== Label-free whole-cell protein abundance in human DLD-1 cells with degron-tagged TPR [1-299 of 1796] ==

DLD-1 colorectal cancer cells were engineered so that both alleles of TPR, the main structural protein of the nuclear pore basket, carry an auxin-inducible degron. These cells were not treated with auxin. Total urea lysates were analysed by label-free mass spectrometry, with quantities based on peptide precursor signal.

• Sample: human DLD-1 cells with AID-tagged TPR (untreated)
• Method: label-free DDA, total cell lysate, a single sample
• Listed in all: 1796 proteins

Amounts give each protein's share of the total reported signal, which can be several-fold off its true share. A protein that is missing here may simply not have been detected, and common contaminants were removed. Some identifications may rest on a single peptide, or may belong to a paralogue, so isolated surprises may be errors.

• GAPDH Glyceraldehyde-3-phosphate dehydrogenase	42000 ppm
• PKM Pyruvate kinase PKM	37000 ppm
• ENO1 Alpha-enolase	25000 ppm
• PPIA Peptidyl-prolyl cis-trans isomerase A	21000 ppm
• HSPD1 60 kDa heat shock protein, mitochondrial	17000 ppm
• H4C1 Histone H4	14000 ppm
• HSP90AA1 Heat shock protein HSP 90-alpha	13000 ppm
• EEF2 Elongation factor 2	12000 ppm
• NPM1 Nucleophosmin	12000 ppm
• HSPA8 Heat shock cognate 71 kDa protein	12000 ppm
• HSPA5 Endoplasmic reticulum chaperone BiP	10000 ppm
• HSP90AB1 Heat shock protein HSP 90-beta	9600 ppm
• ALDOA Fructose-bisphosphate aldolase A	9000 ppm
• AHNAK Neuroblast differentiation-associated protein AHNAK	8700 ppm
• HNRNPA2B1 Heterogeneous nuclear ribonucleoproteins A2/B1	8600 ppm
• HNRNPK Heterogeneous nuclear ribonucleoprotein K	8300 ppm
• HSPB1 Heat shock protein beta-1	8200 ppm
• LDHB L-lactate dehydrogenase B chain	8200 ppm
• PLEC Plectin	7900 ppm
• NCL Nucleolin	7800 ppm
• LDHA L-lactate dehydrogenase A chain	7100 ppm
• HSP90B1 Endoplasmin	6900 ppm
• GSTP1 Glutathione S-transferase P	6400 ppm
• PDIA3 Protein disulfide-isomerase A3	6200 ppm
• FLNA Filamin-A	6200 ppm
• PFN1 Profilin-1	5700 ppm
• AGR2 Anterior gradient protein 2 homolog	5700 ppm
• MYH9 Myosin-9	5300 ppm
• PRDX1 Peroxiredoxin-1	5200 ppm
• YWHAZ 14-3-3 protein zeta/delta	5100 ppm
• HSPE1 10 kDa heat shock protein, mitochondrial	5100 ppm
• VCP Transitional endoplasmic reticulum ATPase	5000 ppm
• CLTC Clathrin heavy chain 1	4800 ppm
• ANXA2 Annexin A2	4700 ppm
• FASN Fatty acid synthase	4700 ppm
• HNRNPA1 Heterogeneous nuclear ribonucleoprotein A1	4300 ppm
• TUBB Tubulin beta chain	4200 ppm
• ATP5F1B ATP synthase F(1) complex subunit beta, mitochondrial	4200 ppm
• HNRNPM Heterogeneous nuclear ribonucleoprotein M	4200 ppm
• LMNA Prelamin-A/C	4200 ppm
• PGK1 Phosphoglycerate kinase 1	4100 ppm
• HSPA9 Stress-70 protein, mitochondrial	4000 ppm
• MDH2 Malate dehydrogenase, mitochondrial	4000 ppm
• TPI1 Triosephosphate isomerase	4000 ppm
• PHGDH D-3-phosphoglycerate dehydrogenase	3900 ppm
• CCT4 T-complex protein 1 subunit delta	3800 ppm
• PPIB Peptidyl-prolyl cis-trans isomerase B	3800 ppm
• P4HB Protein disulfide-isomerase	3800 ppm
• GPI Glucose-6-phosphate isomerase	3800 ppm
• CCT2 T-complex protein 1 subunit beta	3800 ppm
• ATP5F1A ATP synthase F(1) complex subunit alpha, mitochondrial	3600 ppm
• RPSA Small ribosomal subunit protein uS2	3500 ppm
• CFL1 Cofilin-1	3500 ppm
• GANAB Neutral alpha-glucosidase AB	3500 ppm
• RACK1 Small ribosomal subunit protein RACK1	3500 ppm
• PRDX2 Peroxiredoxin-2	3400 ppm
• XRCC5 X-ray repair cross-complementing protein 5	3400 ppm
• RAN GTP-binding nuclear protein Ran	3400 ppm
• VDAC1 Non-selective voltage-gated ion channel VDAC1	3300 ppm
• LGALS3 Galectin-3	3300 ppm
• YWHAE 14-3-3 protein epsilon	3300 ppm
• HNRNPU Heterogeneous nuclear ribonucleoprotein U	3300 ppm
• MIF Macrophage migration inhibitory factor	3200 ppm
• CCT8 T-complex protein 1 subunit theta	3200 ppm
• UBA1 Ubiquitin-like modifier-activating enzyme 1	3200 ppm
• EPRS1 Bifunctional glutamate/proline--tRNA ligase	3200 ppm
• PDIA6 Protein disulfide-isomerase A6	3100 ppm
• FLNB Filamin-B	3100 ppm
• CALR Calreticulin	3000 ppm
• CCT5 T-complex protein 1 subunit epsilon	3000 ppm
• CLIC1 Chloride intracellular channel protein 1	2900 ppm
• HNRNPA3 Heterogeneous nuclear ribonucleoprotein A3	2900 ppm
• EZR Ezrin	2800 ppm
• DYNC1H1 Cytoplasmic dynein 1 heavy chain 1	2800 ppm
• LRPPRC Leucine-rich PPR motif-containing protein, mitochondrial	2800 ppm
• KPNB1 Importin subunit beta-1	2800 ppm
• PCBP1 Poly(rC)-binding protein 1	2800 ppm
• XRCC6 X-ray repair cross-complementing protein 6	2800 ppm
• TCP1 T-complex protein 1 subunit alpha	2700 ppm
• TKT Transketolase	2700 ppm
• PRKDC DNA-dependent protein kinase catalytic subunit	2600 ppm
• TRIM28 Transcription intermediary factor 1-beta	2600 ppm
• CCT3 T-complex protein 1 subunit gamma	2600 ppm
• TXN Thioredoxin	2500 ppm
• ATIC Bifunctional purine biosynthesis protein ATIC	2500 ppm
• CANX Calnexin	2400 ppm
• TUFM Elongation factor Tu, mitochondrial	2400 ppm
• CCT7 T-complex protein 1 subunit eta	2400 ppm
• PGD 6-phosphogluconate dehydrogenase, decarboxylating	2400 ppm
• ACTN4 Alpha-actinin-4	2300 ppm
• DHX9 ATP-dependent RNA helicase A	2300 ppm
• MTHFD1 C-1-tetrahydrofolate synthase, cytoplasmic	2200 ppm
• MATR3 Matrin-3	2200 ppm
• UGDH UDP-glucose 6-dehydrogenase	2200 ppm
• PA2G4 Proliferation-associated protein 2G4	2200 ppm
• CCT6A T-complex protein 1 subunit zeta	2200 ppm
• HMGB1 High mobility group protein B1	2200 ppm
• NONO Non-POU domain-containing octamer-binding protein	2200 ppm
• RPL4 Large ribosomal subunit protein uL4	2200 ppm
• RPL6 Large ribosomal subunit protein eL6	2200 ppm
• PAICS Bifunctional phosphoribosylaminoimidazole carboxylase/phosphoribosylaminoimidazole succinocarboxamide synthetase	2100 ppm
• GART Trifunctional purine biosynthetic protein adenosine-3	2100 ppm
• PCNA Proliferating cell nuclear antigen	2100 ppm
• PTBP1 Polypyrimidine tract-binding protein 1	2100 ppm
• KHSRP Far upstream element-binding protein 2	2100 ppm
• G6PD Glucose-6-phosphate 1-dehydrogenase	2100 ppm
• VCL Vinculin	2100 ppm
• PARP1 Poly [ADP-ribose] polymerase 1	2000 ppm
• SPTBN1 Spectrin beta chain, non-erythrocytic 1	2000 ppm
• DSP Desmoplakin	2000 ppm
• ACLY ATP-citrate synthase	2000 ppm
• PHB2 Prohibitin-2	2000 ppm
• PHB1 Prohibitin 1	2000 ppm
• PDIA4 Protein disulfide-isomerase A4	1900 ppm
• RPS3 Small ribosomal subunit protein uS3	1900 ppm
• HNRNPL Heterogeneous nuclear ribonucleoprotein L	1900 ppm
• SHMT2 Serine hydroxymethyltransferase, mitochondrial	1900 ppm
• HNRNPC Heterogeneous nuclear ribonucleoproteins C1/C2	1900 ppm
• PEBP1 Phosphatidylethanolamine-binding protein 1	1900 ppm
• IPO5 Importin-5	1900 ppm
• RPS8 Small ribosomal subunit protein eS8	1800 ppm
• RPN1 Dolichyl-diphosphooligosaccharide--protein glycosyltransferase subunit 1	1800 ppm
• IDH1 Isocitrate dehydrogenase [NADP] cytoplasmic	1800 ppm
• CAP1 Adenylyl cyclase-associated protein 1	1800 ppm
• RPL7 Large ribosomal subunit protein uL30	1800 ppm
• HSPA4 Heat shock 70 kDa protein 4	1800 ppm
• STIP1 Stress-induced-phosphoprotein 1	1700 ppm
• IMPDH2 Inosine-5'-monophosphate dehydrogenase 2	1700 ppm
• EEF1G Elongation factor 1-gamma	1700 ppm
• CTSD Cathepsin D	1700 ppm
• EEF1D Elongation factor 1-delta	1700 ppm
• DDX39B Spliceosome RNA helicase DDX39B	1700 ppm
• SFPQ Splicing factor, proline- and glutamine-rich	1600 ppm
• WDR1 WD repeat-containing protein 1	1600 ppm
• PPA1 Inorganic pyrophosphatase	1600 ppm
• RPL12 Large ribosomal subunit protein uL11	1600 ppm
• UGP2 UTP--glucose-1-phosphate uridylyltransferase	1600 ppm
• RPS12 Small ribosomal subunit protein eS12	1500 ppm
• IARS1 Isoleucine--tRNA ligase, cytoplasmic	1500 ppm
• RPS15A Small ribosomal subunit protein uS8	1500 ppm
• VDAC2 Non-selective voltage-gated ion channel VDAC2	1500 ppm
• HNRNPF Heterogeneous nuclear ribonucleoprotein F	1500 ppm
• RPS16 Small ribosomal subunit protein uS9	1500 ppm
• PSAT1 Phosphoserine aminotransferase	1500 ppm
• EIF3A Eukaryotic translation initiation factor 3 subunit A	1500 ppm
• LMNB1 Lamin-B1	1500 ppm
• PCBP2 Poly(rC)-binding protein 2	1500 ppm
• RNH1 Ribonuclease inhibitor	1500 ppm
• EIF4A1 Eukaryotic initiation factor 4A-I	1500 ppm
• RPS7 Small ribosomal subunit protein eS7	1500 ppm
• SRSF3 Serine/arginine-rich splicing factor 3	1400 ppm
• RPL3 Large ribosomal subunit protein uL3	1400 ppm
• PTMA Prothymosin alpha	1400 ppm
• DDX5 Probable ATP-dependent RNA helicase DDX5	1400 ppm
• SPTAN1 Spectrin alpha chain, non-erythrocytic 1	1400 ppm
• MCM7 DNA replication licensing factor MCM7	1400 ppm
• ACTB Actin, cytoplasmic 1	1400 ppm
• GARS1 Glycine--tRNA ligase	1400 ppm
• RPS5 Small ribosomal subunit protein uS7	1400 ppm
• ILF2 Interleukin enhancer-binding factor 2	1400 ppm
• CAND1 Cullin-associated NEDD8-dissociated protein 1	1400 ppm
• SRSF1 Serine/arginine-rich splicing factor 1	1400 ppm
• SOD1 Superoxide dismutase [Cu-Zn]	1300 ppm
• RPL13 Large ribosomal subunit protein eL13	1300 ppm
• YARS1 Tyrosine--tRNA ligase, cytoplasmic	1300 ppm
• NASP Nuclear autoantigenic sperm protein	1300 ppm
• RPL7A Large ribosomal subunit protein eL8	1300 ppm
• VARS1 Valine--tRNA ligase	1300 ppm
• RPS3A Small ribosomal subunit protein eS1	1300 ppm
• RPL5 Large ribosomal subunit protein uL18	1300 ppm
• RPLP2 Large ribosomal subunit protein P2	1300 ppm
• PSMA1 Proteasome subunit alpha type-1	1200 ppm
• TLN1 Talin-1	1200 ppm
• RPS20 Small ribosomal subunit protein uS10	1200 ppm
• RPLP1 Large ribosomal subunit protein P1	1200 ppm
• ERH Enhancer of rudimentary homolog	1200 ppm
• EIF4A3 Eukaryotic initiation factor 4A-III	1200 ppm
• SLC25A3 Solute carrier family 25 member 3	1200 ppm
• RPS4X Small ribosomal subunit protein eS4, X isoform	1200 ppm
• JUP Junction plakoglobin	1200 ppm
• RPS19 Small ribosomal subunit protein eS19	1200 ppm
• DDX17 Probable ATP-dependent RNA helicase DDX17	1200 ppm
• CKAP4 Cytoskeleton-associated protein 4	1200 ppm
• CACYBP Calcyclin-binding protein	1200 ppm
• RPL11 Large ribosomal subunit protein uL5	1200 ppm
• SLC3A2 Amino acid transporter heavy chain SLC3A2	1100 ppm
• H1-5 Histone H1.5	1100 ppm
• HSPH1 Heat shock protein 105 kDa	1100 ppm
• PDCD6IP Programmed cell death 6-interacting protein	1100 ppm
• RPL15 Large ribosomal subunit protein eL15	1100 ppm
• SET Protein SET	1100 ppm
• ABCE1 ATP-binding cassette sub-family E member 1	1100 ppm
• PRDX3 Thioredoxin-dependent peroxide reductase, mitochondrial	1100 ppm
• HNRNPAB Heterogeneous nuclear ribonucleoprotein A/B	1100 ppm
• NAP1L1 Nucleosome assembly protein 1-like 1	1100 ppm
• PSMA6 Proteasome subunit alpha type-6	1100 ppm
• RPS18 Small ribosomal subunit protein uS13	1100 ppm
• ATP1A1 Sodium/potassium-transporting ATPase subunit alpha-1	1100 ppm
• CTNND1 Catenin delta-1	1000 ppm
• XPO1 Exportin-1	1000 ppm
• PPP2R1A Serine/threonine-protein phosphatase 2A 65 kDa regulatory subunit A alpha isoform	1000 ppm
• TXNDC5 Thioredoxin domain-containing protein 5	1000 ppm
• RPL18 Large ribosomal subunit protein eL18	1000 ppm
• PRKCSH Glucosidase 2 subunit beta	1000 ppm
• RPS21 Small ribosomal subunit protein eS21	1000 ppm
• CS Citrate synthase, mitochondrial	1000 ppm
• HNRNPH1 Heterogeneous nuclear ribonucleoprotein H	990 ppm
• HYOU1 Hypoxia up-regulated protein 1	990 ppm
• HADHA Trifunctional enzyme subunit alpha, mitochondrial	980 ppm
• YWHAB 14-3-3 protein beta/alpha	980 ppm
• HMGB2 High mobility group protein B2	980 ppm
• OLA1 Obg-like ATPase 1	980 ppm
• RPL10A Large ribosomal subunit protein uL1	970 ppm
• LAP3 Cytosol aminopeptidase	970 ppm
• CAPN1 Calpain-1 catalytic subunit	970 ppm
• ALDH18A1 Delta-1-pyrroline-5-carboxylate synthase	970 ppm
• EPCAM Epithelial cell adhesion molecule	960 ppm
• MCM3 DNA replication licensing factor MCM3	960 ppm
• ACTG1 Actin, cytoplasmic 2	960 ppm
• PSMD1 26S proteasome non-ATPase regulatory subunit 1	960 ppm
• RPS17 Small ribosomal subunit protein eS17	950 ppm
• DHX15 ATP-dependent RNA helicase DHX15	950 ppm
• DPYSL2 Dihydropyrimidinase-related protein 2	940 ppm
• GDI2 Rab GDP dissociation inhibitor beta	940 ppm
• YWHAQ 14-3-3 protein theta	930 ppm
• RPS10 Small ribosomal subunit protein eS10	930 ppm
• PTGES3 Prostaglandin E synthase 3	930 ppm
• GCN1 Stalled ribosome sensor GCN1	930 ppm
• IPO7 Importin-7	930 ppm
• RPS2 Small ribosomal subunit protein uS5	930 ppm
• RARS1 Arginine--tRNA ligase, cytoplasmic	930 ppm
• MYL6 Myosin light polypeptide 6	920 ppm
• CTNNB1 Catenin beta-1	890 ppm
• PSMC6 26S proteasome regulatory subunit 10B	890 ppm
• RUVBL1 RuvB-like 1	890 ppm
• RPL8 Large ribosomal subunit protein uL2	890 ppm
• TARS1 Threonine--tRNA ligase 1, cytoplasmic	880 ppm
• SSRP1 FACT complex subunit SSRP1	870 ppm
• RPL9 Large ribosomal subunit protein uL6	870 ppm
• CPOX Oxygen-dependent coproporphyrinogen-III oxidase, mitochondrial	860 ppm
• HSD17B4 Peroxisomal multifunctional enzyme type 2	860 ppm
• APEX1 DNA repair nuclease/redox regulator APEX1	860 ppm
• SUPT16H FACT complex subunit SPT16	860 ppm
• DARS1 Aspartate--tRNA ligase, cytoplasmic	860 ppm
• RUVBL2 RuvB-like 2	850 ppm
• CORO1A Coronin-1A	850 ppm
• PSMA5 Proteasome subunit alpha type-5	840 ppm
• NME1 Nucleoside diphosphate kinase A	840 ppm
• PSMC4 26S proteasome regulatory subunit 6B	830 ppm
• SND1 Staphylococcal nuclease domain-containing protein 1	830 ppm
• FABP5 Fatty acid-binding protein 5	830 ppm
• PSMC3 26S proteasome regulatory subunit 6A	830 ppm
• QARS1 Glutamine--tRNA ligase	830 ppm
• HSD17B10 3-hydroxyacyl-CoA dehydrogenase type-2	830 ppm
• RPS6 Small ribosomal subunit protein eS6	820 ppm
• ACAT1 Acetyl-CoA acetyltransferase, mitochondrial	820 ppm
• RPL30 Large ribosomal subunit protein eL30	820 ppm
• RPS13 Small ribosomal subunit protein uS15	820 ppm
• SSB Lupus La protein	820 ppm
• NARS1 Asparagine--tRNA ligase, cytoplasmic	820 ppm
• CAD Multifunctional protein CAD	820 ppm
• DDB1 DNA damage-binding protein 1	810 ppm
• FKBP4 Peptidyl-prolyl cis-trans isomerase FKBP4	810 ppm
• MCM6 DNA replication licensing factor MCM6	810 ppm
• PRPF19 Pre-mRNA-processing factor 19	810 ppm
• PSMA3 Proteasome subunit alpha type-3	800 ppm
• MCM2 DNA replication licensing factor MCM2	800 ppm
• ANP32A Acidic leucine-rich nuclear phosphoprotein 32 family member A	800 ppm
• RCC2 Protein RCC2	790 ppm
• RPS11 Small ribosomal subunit protein uS17	790 ppm
• SEPTIN9 Septin-9	790 ppm
• MARS1 Methionine--tRNA ligase, cytoplasmic	770 ppm
• TUBB4B Tubulin beta-4B chain	770 ppm
• ACTR3 Actin-related protein 3	770 ppm
• SLC25A5 ADP/ATP translocase 2	760 ppm
• ETFA Electron transfer flavoprotein subunit alpha, mitochondrial	760 ppm
• ILF3 Interleukin enhancer-binding factor 3	760 ppm
• MCM4 DNA replication licensing factor MCM4	760 ppm
• CNDP2 Cytosolic non-specific dipeptidase	760 ppm
• LMNB2 Lamin-B2	760 ppm
• GOT2 Aspartate aminotransferase, mitochondrial	760 ppm
• EEF1B2 Elongation factor 1-beta	760 ppm
• HNRNPDL Heterogeneous nuclear ribonucleoprotein D-like	750 ppm
• SEPTIN2 Septin-2	750 ppm
• PPL Periplakin	750 ppm
• EPS8L2 Epidermal growth factor receptor kinase substrate 8-like protein 2	750 ppm
• CTNNA1 Catenin alpha-1	740 ppm
• SNRNP200 U5 small nuclear ribonucleoprotein 200 kDa helicase	740 ppm
• RPL13A Large ribosomal subunit protein uL13	740 ppm
• CAPZB F-actin-capping protein subunit beta	730 ppm
• DDX1 ATP-dependent RNA helicase DDX1	730 ppm
• TNPO1 Transportin-1	730 ppm
• PSMA2 Proteasome subunit alpha type-2	730 ppm
• KARS1 Lysine--tRNA ligase	710 ppm
• COPA Coatomer subunit alpha	710 ppm
• CDC42 Cell division control protein 42 homolog	700 ppm
• RPL27A Large ribosomal subunit protein uL15	700 ppm
• MYOF Myoferlin	700 ppm
• CAPZA1 F-actin-capping protein subunit alpha-1	700 ppm

Glycolysis dominates the top ranks (GAPDH, PKM, ENO1, ALDOA, LDHA and LDHB), along with cyclophilin A, histone H4 and chaperones from the cytosol, ER and mitochondria. Mitochondrial ATP synthase subunits and fatty acid synthase also rank among the abundant proteins.